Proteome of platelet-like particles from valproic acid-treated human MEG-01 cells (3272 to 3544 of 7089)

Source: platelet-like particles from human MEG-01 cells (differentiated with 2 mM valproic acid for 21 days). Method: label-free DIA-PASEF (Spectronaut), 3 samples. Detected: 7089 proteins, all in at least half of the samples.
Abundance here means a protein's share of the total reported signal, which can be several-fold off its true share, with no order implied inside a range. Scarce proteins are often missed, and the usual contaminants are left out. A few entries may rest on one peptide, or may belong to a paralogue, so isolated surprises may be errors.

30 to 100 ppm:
gene,protein_id,description
AAAS,Q9NRG9,Aladin
AASDHPPT,Q9NRN7,L-aminoadipate-semialdehyde dehydrogenase-phosphopantetheinyl transferase
ABCB11,O95342,Bile salt export pump
ABHD17B,Q5VST6,Alpha/beta hydrolase domain-containing protein 17B
ACACA,Q13085,Acetyl-CoA carboxylase 1
ACAP2,Q15057,"Arf-GAP with coiled-coil, ANK repeat and PH domain-containing protein 2"
ACBD6,Q9BR61,Acyl-CoA-binding domain-containing protein 6
ACSL5,Q9ULC5,Long-chain-fatty-acid--CoA ligase 5
ADSL,P30566,Adenylosuccinate lyase
AGPAT2,O15120,1-acyl-sn-glycerol-3-phosphate acyltransferase beta
AGPAT4,Q9NRZ5,1-acyl-sn-glycerol-3-phosphate acyltransferase delta
AK6,Q9Y3D8,Adenylate kinase isoenzyme 6
ALG1,Q9BT22,Chitobiosyldiphosphodolichol beta-mannosyltransferase
ANAPC7,Q9UJX3,Anaphase-promoting complex subunit 7
ANKRD28,O15084,Serine/threonine-protein phosphatase 6 regulatory ankyrin repeat subunit A
ANTXR2,P58335,Anthrax toxin receptor 2
AP1S2,P56377,AP-1 complex subunit sigma-2
APPL1,Q9UKG1,DCC-interacting protein 13-alpha
ARAP1,Q96P48,"Arf-GAP with Rho-GAP domain, ANK repeat and PH domain-containing protein 1"
ARHGAP35,Q9NRY4,Rho GTPase-activating protein 35
ARHGAP45,Q92619,Rho GTPase-activating protein 45
ASNS,P08243,Asparagine synthetase [glutamine-hydrolyzing]
ATG5,Q9H1Y0,Autophagy protein 5
ATG7,O95352,Ubiquitin-like modifier-activating enzyme ATG7
ATP8A1,Q9Y2Q0,Phospholipid-transporting ATPase IA
BAG3,O95817,BAG family molecular chaperone regulator 3
BCAS2,O75934,Pre-mRNA-splicing factor SPF27
BCL2L1,Q07817,Bcl-2-like protein 1
BIN2,Q9UBW5,Bridging integrator 2
BIRC6,Q9NR09,Dual E2 ubiquitin-conjugating enzyme/E3 ubiquitin-protein ligase BIRC6
BNIP2,Q12982,BCL2/adenovirus E1B 19 kDa protein-interacting protein 2
BPHL,Q86WA6,Serine hydrolase BPHL
BRAF,P15056,Serine/threonine-protein kinase B-raf
C2CD5,Q86YS7,C2 domain-containing protein 5
CADM4,Q8NFZ8,Cell adhesion molecule 4
CARMIL1,Q5VZK9,F-actin-uncapping protein LRRC16A
CBS,P35520,Cystathionine beta-synthase
CCDC6,Q16204,Coiled-coil domain-containing protein 6
CCDC88A,Q3V6T2,Girdin
CCDC9,Q9Y3X0,Coiled-coil domain-containing protein 9
CCNY,Q8ND76,Cyclin-Y
CCRL2,O00421,C-C chemokine receptor-like 2
CD58,P19256,Lymphocyte function-associated antigen 3
CD69,Q07108,Early activation antigen CD69
CDC27,P30260,Cell division cycle protein 27 homolog
CDC34,P49427,Ubiquitin-conjugating enzyme E2 R1
CDC42BPB,Q9Y5S2,Serine/threonine-protein kinase MRCK beta
CENPB,P07199,Major centromere autoantigen B
CFH,P08603,Complement factor H
CHERP,Q8IWX8,Calcium homeostasis endoplasmic reticulum protein
CLDND1,Q9NY35,Claudin domain-containing protein 1
CMC2,Q9NRP2,COX assembly mitochondrial protein 2 homolog
CNOT7,Q9UIV1,CCR4-NOT transcription complex subunit 7
CRELD2,Q6UXH1,Protein disulfide isomerase CRELD2
CTDP1,Q9Y5B0,RNA polymerase II subunit A C-terminal domain phosphatase
CUL1,Q13616,Cullin-1
CUTC,Q9NTM9,Copper homeostasis protein cutC homolog
CYTH1,Q15438,Cytohesin-1
CZIB,Q9NWV4,CXXC motif containing zinc binding protein
DCAKD,Q8WVC6,Dephospho-CoA kinase domain-containing protein
DCPS,Q96C86,m7GpppX diphosphatase
DDX10,Q13206,Probable ATP-dependent RNA helicase DDX10
DEF6,Q9H4E7,Differentially expressed in FDCP 6 homolog
DHRS3,O75911,Short-chain dehydrogenase/reductase 3
DHRS7B,Q6IAN0,Dehydrogenase/reductase SDR family member 7B
DHTKD1,Q96HY7,2-oxoadipate dehydrogenase complex component E1
DIMT1,Q9UNQ2,Dimethyladenosine transferase
DNAAF5,Q86Y56,Dynein axonemal assembly factor 5
DNAJC1,Q96KC8,DnaJ homolog subfamily C member 1
ELOVL7,A1L3X0,Very long chain fatty acid elongase 7
ENAH,Q8N8S7,Protein enabled homolog
ENOPH1,Q9UHY7,Enolase-phosphatase E1
ERBIN,Q96RT1,Erbin
ERLEC1,Q96DZ1,Endoplasmic reticulum lectin 1
EXOC7,Q9UPT5,Exocyst complex component 7
EXT2,Q93063,Exostosin-2
FADS2,O95864,Acyl-CoA 6-desaturase
FCER1G,P30273,High affinity immunoglobulin epsilon receptor subunit gamma
FER,P16591,Tyrosine-protein kinase Fer
FKBP14,Q9NWM8,Peptidyl-prolyl cis-trans isomerase FKBP14
FRMD8,Q9BZ67,FERM domain-containing protein 8
GABARAPL2,P60520,Gamma-aminobutyric acid receptor-associated protein-like 2
GALNS,P34059,N-acetylgalactosamine-6-sulfatase
GALNT2,Q10471,Polypeptide N-acetylgalactosaminyltransferase 2
GBA1,P04062,Lysosomal acid glucosylceramidase
GBP4,Q96PP9,Guanylate-binding protein 4
GDF3,Q9NR23,Growth/differentiation factor 3
GDPD1,Q8N9F7,Lysophospholipase D GDPD1
GNG8,Q9UK08,Guanine nucleotide-binding protein G(I)/G(S)/G(O) subunit gamma-8
GNPDA2,Q8TDQ7,Glucosamine-6-phosphate deaminase 2
GOLPH3,Q9H4A6,Golgi phosphoprotein 3
GOSR1,O95249,Golgi SNAP receptor complex member 1
GRK6,P43250,G protein-coupled receptor kinase 6
GRWD1,Q9BQ67,Glutamate-rich WD repeat-containing protein 1
GSPT2,Q8IYD1,Eukaryotic peptide chain release factor GTP-binding subunit ERF3B
GTF2H2C,Q6P1K8,General transcription factor IIH subunit 2-like protein
HECTD3,Q5T447,E3 ubiquitin-protein ligase HECTD3
HERC4,Q5GLZ8,Probable E3 ubiquitin-protein ligase HERC4
HNRNPH2,P55795,Heterogeneous nuclear ribonucleoprotein H2
HRAS,P01112,GTPase HRas
ICAM5,Q9UMF0,Intercellular adhesion molecule 5
IFRD2,Q12894,Interferon-related developmental regulator 2
IGFBP3,P17936,Insulin-like growth factor-binding protein 3
IMP4,Q96G21,U3 small nucleolar ribonucleoprotein protein IMP4
INCENP,Q9NQS7,Inner centromere protein
IRF2BPL,Q9H1B7,Probable E3 ubiquitin-protein ligase IRF2BPL
ITSN2,Q9NZM3,Intersectin-2
KCNAB2,Q13303,Voltage-gated potassium channel subunit beta-2
KDM1A,O60341,Lysine-specific histone demethylase 1A
KIF23,Q02241,Kinesin-like protein KIF23
KYNU,Q16719,Kynureninase
LACTB,P83111,"Serine beta-lactamase-like protein LACTB, mitochondrial"
LAMTOR2,Q9Y2Q5,Ragulator complex protein LAMTOR2
LIG3,P49916,DNA ligase 3
LLGL1,Q15334,Lethal(2) giant larvae protein homolog 1
LMBR1,Q8WVP7,Limb region 1 protein homolog
LPP,Q93052,Lipoma-preferred partner
LRRC8C,Q8TDW0,Volume-regulated anion channel subunit LRRC8C
LSM14A,Q8ND56,Protein LSM14 homolog A
LTBP1,Q14766,Latent-transforming growth factor beta-binding protein 1
LYL1,P12980,Protein lyl-1
MADD,Q8WXG6,MAP kinase-activating death domain protein
MAGED2,Q9UNF1,Melanoma-associated antigen D2
MAP2K3,P46734,Dual specificity mitogen-activated protein kinase kinase 3
MAP3K7,O43318,Mitogen-activated protein kinase kinase kinase 7
MBLAC2,Q68D91,Acyl-coenzyme A thioesterase MBLAC2
MBP,P02686,Myelin basic protein
MCM3AP,O60318,Germinal-center associated nuclear protein
MCUR1,Q96AQ8,Mitochondrial calcium uniporter regulator 1
MED18,Q9BUE0,Mediator of RNA polymerase II transcription subunit 18
METTL1,Q9UBP6,tRNA (guanine-N(7)-)-methyltransferase
MGAT1,P26572,"Alpha-1,3-mannosyl-glycoprotein 2-beta-N-acetylglucosaminyltransferase"
MOB2,Q70IA6,MOB kinase activator 2
MON2,Q7Z3U7,Protein MON2 homolog
MORC3,Q14149,MORC family CW-type zinc finger protein 3
MRPL57,Q9BQC6,Large ribosomal subunit protein mL63
MRPS10,P82664,Small ribosomal subunit protein uS10m
MRPS33,Q9Y291,Small ribosomal subunit protein mS33
MTA1,Q13330,Metastasis-associated protein MTA1
MTA3,Q9BTC8,Metastasis-associated protein MTA3
MTHFR,P42898,Methylenetetrahydrofolate reductase (NADPH)
MTSS2,Q765P7,Protein MTSS 2
NCAM1,P13591,Neural cell adhesion molecule 1
NDUFV3,P56181,"NADH dehydrogenase [ubiquinone] flavoprotein 3, mitochondrial"
NECAP1,Q8NC96,Adaptin ear-binding coat-associated protein 1
NEDD8,Q15843,Ubiquitin-like protein NEDD8
NFKB1,P19838,Nuclear factor NF-kappa-B p105 subunit
NRGN,Q92686,Neurogranin
NRP1,O14786,Neuropilin-1
NT5C3A,Q9H0P0,Cytosolic 5'-nucleotidase 3A
NUCKS1,Q9H1E3,Nuclear ubiquitous casein and cyclin-dependent kinase substrate 1
NUP133,Q8WUM0,Nuclear pore complex protein Nup133
NUP188,Q5SRE5,Nucleoporin NUP188
NUP58,Q9BVL2,Nucleoporin p58/p45
NVL,O15381,Nuclear valosin-containing protein-like
OCRL,Q01968,Inositol polyphosphate 5-phosphatase OCRL
OGT,O15294,UDP-N-acetylglucosamine--peptide N-acetylglucosaminyltransferase 110 kDa subunit
OTUD6B,Q8N6M0,Deubiquitinase OTUD6B
OXA1L,Q15070,Mitochondrial inner membrane protein OXA1L
PAK4,O96013,Serine/threonine-protein kinase PAK 4
PALM2AKAP2,Q9Y2D5,PALM2-AKAP2 fusion protein
PAM16,Q9Y3D7,Mitochondrial import inner membrane translocase subunit TIM16
PAPSS2,O95340,Bifunctional 3'-phosphoadenosine 5'-phosphosulfate synthase 2
PCNP,Q8WW12,PEST proteolytic signal-containing nuclear protein
PEF1,Q9UBV8,Peflin
PIGS,Q96S52,GPI-anchor transamidase component PIGS
PIK3C3,Q8NEB9,Phosphatidylinositol 3-kinase catalytic subunit type 3
PIP4P2,Q8N4L2,"Type 2 phosphatidylinositol 4,5-bisphosphate 4-phosphatase"
PIP5K1A,Q99755,Phosphatidylinositol 4-phosphate 5-kinase type-1 alpha
PLCG1,P19174,"1-phosphatidylinositol 4,5-bisphosphate phosphodiesterase gamma-1"
PLEKHO2,Q8TD55,Pleckstrin homology domain-containing family O member 2
POLR1A,O95602,DNA-directed RNA polymerase I subunit RPA1
POLR2E,P19388,"DNA-directed RNA polymerases I, II, and III subunit RPABC1"
PPFIA1,Q13136,Liprin-alpha-1
PPM1A,P35813,Protein phosphatase 1A
PPP2R5A,Q15172,Serine/threonine-protein phosphatase 2A 56 kDa regulatory subunit alpha isoform
PPP2R5B,Q15173,Serine/threonine-protein phosphatase 2A 56 kDa regulatory subunit beta isoform
PPP3R1,P63098,Calcineurin subunit B type 1
PRPF31,Q8WWY3,U4/U6 small nuclear ribonucleoprotein Prp31
PRXL2B,Q8TBF2,Prostamide/prostaglandin F synthase
PSMD10,O75832,26S proteasome non-ATPase regulatory subunit 10
PSMD9,O00233,26S proteasome non-ATPase regulatory subunit 9
QRSL1,Q9H0R6,"Glutamyl-tRNA(Gln) amidotransferase subunit A, mitochondrial"
QSOX1,O00391,Sulfhydryl oxidase 1
RAB12,Q6IQ22,Ras-related protein Rab-12
RACGAP1,Q9H0H5,Rac GTPase-activating protein 1
RAD50,Q92878,DNA repair protein RAD50
RANBP6,O60518,Ran-binding protein 6
RANBP9,Q96S59,Ran-binding protein 9
RBBP9,O75884,Serine hydrolase RBBP9
RNF121,Q9H920,E3 ubiquitin ligase RNF121
RNF213,Q63HN8,E3 ubiquitin-protein ligase RNF213
RNGTT,O60942,mRNA-capping enzyme
RPIA,P49247,Ribose-5-phosphate isomerase
RPL39/RPL39P5,P62891,Large ribosomal subunit protein eL39
RPRD1B,Q9NQG5,Regulation of nuclear pre-mRNA domain-containing protein 1B
RRP1B,Q14684,Ribosomal RNA processing protein 1 homolog B
RUFY3,Q7L099,Protein RUFY3
RUSF1,Q96GQ5,RUS family member 1
S100A8,P05109,Protein S100-A8
SAMD4B,Q5PRF9,Protein Smaug homolog 2
SCD5,Q86SK9,Stearoyl-CoA desaturase 5
SDSL,Q96GA7,Serine dehydratase-like
SEC24D,O94855,Protein transport protein Sec24D
SERAC1,Q96JX3,Protein SERAC1
SH3GL3,Q99963,Endophilin-A3
SIRT2,Q8IXJ6,NAD-dependent protein deacetylase sirtuin-2
SLC16A3,O15427,Monocarboxylate transporter 4
SLC25A33,Q9BSK2,Solute carrier family 25 member 33
SLC26A2,P50443,Sulfate transporter
SLC30A1,Q9Y6M5,Proton-coupled zinc antiporter SLC30A1
SLC35F6,Q8N357,Solute carrier family 35 member F6
SLC4A1,P02730,Band 3 anion transport protein
SMARCD2,Q92925,SWI/SNF-related matrix-associated actin-dependent regulator of chromatin subfamily D member 2
SNF8,Q96H20,Vacuolar-sorting protein SNF8
SRSF2,Q01130,Serine/arginine-rich splicing factor 2
SRSF5,Q13243,Serine/arginine-rich splicing factor 5
SSU72,Q9NP77,RNA polymerase II subunit A C-terminal domain phosphatase SSU72
ST3GAL1,Q11201,"CMP-N-acetylneuraminate-beta-galactosamide-alpha-2,3-sialyltransferase 1"
ST3GAL2,Q16842,"CMP-N-acetylneuraminate-beta-galactosamide-alpha-2,3-sialyltransferase 2"
STAM,Q92783,Signal transducing adapter molecule 1
STAT2,P52630,Signal transducer and activator of transcription 2
STK11IP,Q8N1F8,Serine/threonine-protein kinase 11-interacting protein
STK3,Q13188,Serine/threonine-protein kinase 3
STX11,O75558,Syntaxin-11
SYNE1,Q8NF91,Nesprin-1
TBC1D10B,Q4KMP7,TBC1 domain family member 10B
TCTN3,Q6NUS6,Tectonic-3
TES,Q9UGI8,Testin
TEX30,Q5JUR7,Testis-expressed protein 30
TFCP2,Q12800,Alpha-globin transcription factor CP2
TFIP11,Q9UBB9,Tuftelin-interacting protein 11
TGOLN2,O43493,Trans-Golgi network integral membrane protein 2
THEM4,Q5T1C6,Acyl-coenzyme A thioesterase THEM4
TIA1,P31483,Cytotoxic granule associated RNA binding protein TIA1
TIAL1,Q01085,Nucleolysin TIAR
TIMM9,Q9Y5J7,Mitochondrial import inner membrane translocase subunit Tim9
TLK1,Q9UKI8,Serine/threonine-protein kinase tousled-like 1
TMEM164,Q5U3C3,Transmembrane protein 164
TMX4,Q9H1E5,Thioredoxin-related transmembrane protein 4
TNKS1BP1,Q9C0C2,182 kDa tankyrase-1-binding protein
TPST2,O60704,Protein-tyrosine sulfotransferase 2
TRIM22,Q8IYM9,E3 ubiquitin-protein ligase TRIM22
TRIP13,Q15645,Pachytene checkpoint protein 2 homolog
TUBGCP3,Q96CW5,Gamma-tubulin complex component 3
TUT7,Q5VYS8,Terminal uridylyltransferase 7
UBQLN1,Q9UMX0,Ubiquilin-1
UNG,P13051,Uracil-DNA glycosylase
UPF3B,Q9BZI7,Regulator of nonsense transcripts 3B
UQCC2,Q9BRT2,Ubiquinol-cytochrome c reductase complex assembly factor 2
USP8,P40818,Ubiquitin carboxyl-terminal hydrolase 8
UTP14A,Q9BVJ6,U3 small nucleolar RNA-associated protein 14 homolog A
UTP25,Q68CQ4,U3 small nucleolar RNA-associated protein 25 homolog
UXT,Q9UBK9,Protein UXT
VCPIP1,Q96JH7,Deubiquitinating protein VCPIP1
VKORC1L1,Q8N0U8,Vitamin K epoxide reductase complex subunit 1-like protein 1
VPS36,Q86VN1,Vacuolar protein-sorting-associated protein 36
VPS39,Q96JC1,Vam6/Vps39-like protein
VPS4A,Q9UN37,Vacuolar protein sorting-associated protein 4A
VPS50,Q96JG6,Syndetin
VWDE,Q8N2E2,von Willebrand factor D and EGF domain-containing protein
WASF2,Q9Y6W5,Actin-binding protein WASF2
WDR13,Q9H1Z4,WD repeat-containing protein 13
WDR4,P57081,tRNA (guanine-N(7)-)-methyltransferase non-catalytic subunit WDR4
WDR7,Q9Y4E6,WD repeat-containing protein 7
XAB2,Q9HCS7,Pre-mRNA-splicing factor SYF1
XPO5,Q9HAV4,Exportin-5
YTHDC2,Q9H6S0,3'-5' RNA helicase YTHDC2
ZBTB8OS,Q8IWT0,Protein archease
ZCCHC9,Q8N567,Zinc finger CCHC domain-containing protein 9
ZNF207,O43670,BUB3-interacting and GLEBS motif-containing protein ZNF207
ZNFX1,Q9P2E3,NFX1-type zinc finger-containing protein 1
ZNRD2,O60232,Protein ZNRD2